## CHTF18 Chromosome transmission fidelity factor 18 in Chlorocebus sabaeus

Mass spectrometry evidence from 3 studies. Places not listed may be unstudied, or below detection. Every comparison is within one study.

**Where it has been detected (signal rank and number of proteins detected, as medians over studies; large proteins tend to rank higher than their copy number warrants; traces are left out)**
- COS-7 cells: #2800 of 7900 (1 study)
- Vero E6 cells (Chlorocebus sabaeus with Severe acute respiratory syndrome coronavirus 2): #3300 of 5300 (2 studies, 2800 to 3800)
- Vero E6 cells: #3600 of 6100 (1 study)